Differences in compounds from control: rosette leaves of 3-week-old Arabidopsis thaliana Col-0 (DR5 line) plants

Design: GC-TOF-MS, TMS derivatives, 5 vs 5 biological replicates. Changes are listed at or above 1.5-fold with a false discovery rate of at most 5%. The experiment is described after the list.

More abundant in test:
Gluconic acid	8.1-fold
Raffinose	7.7-fold
Galactinol	4.4-fold
Fructose	4-fold
Isoleucine	3.1-fold
Fumaric acid	2.9-fold
Serine	2.1-fold
Alanine	2.1-fold
Threonic acid	1.7-fold
myo-Inositol	1.7-fold
Malic acid	1.7-fold
Glycine	1.6-fold

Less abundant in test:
Urea	37-fold
Mannose	11-fold
Threonic acid-1,4-lactone	9.8-fold
Galactose	3.3-fold
3-Aminopiperidin-2-one	3.1-fold
Arginine	2.9-fold

The comparison: drought for 12 days vs well-watered, hda6 mutant. The axe1-5 mutant lacks the histone deacetylase HDA6, which the study places at the switch of a drought response that channels glycolytic carbon into acetate and jasmonate signalling. Three-week-old mutant plants either had water withheld for 12 days or stayed well watered, and rosette leaves were profiled by GC-MS. Concentrations are per fresh weight, so they rise as leaves dry.

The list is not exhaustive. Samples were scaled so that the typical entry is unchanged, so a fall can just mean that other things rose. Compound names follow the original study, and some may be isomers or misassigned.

Raffinose and galactinol increase, as do gluconic acid and fructose, consistent with osmotic adjustment through soluble sugars. Urea, mannose, threonic acid-1,4-lactone and arginine decrease. The well-watered mutant plants differed more among themselves than is typical, so smaller changes are less certain.